== CHLRE_05g245701v5 (Flagellar associated protein), Chlamydomonas reinhardtii [A0A2K3DS96] ==

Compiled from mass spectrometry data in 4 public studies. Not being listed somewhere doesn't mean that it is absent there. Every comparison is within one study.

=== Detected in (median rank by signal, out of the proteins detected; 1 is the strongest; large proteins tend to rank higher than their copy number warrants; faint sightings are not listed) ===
cultured cells [rank 5500 of 9200 (2 studies, 4500 to 6600)]

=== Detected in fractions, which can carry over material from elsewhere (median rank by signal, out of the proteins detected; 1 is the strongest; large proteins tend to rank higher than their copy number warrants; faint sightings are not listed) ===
cultured cells, cilia [rank 73 of 820 (1 study)]
cilia [rank 190 of 1100 (1 study)]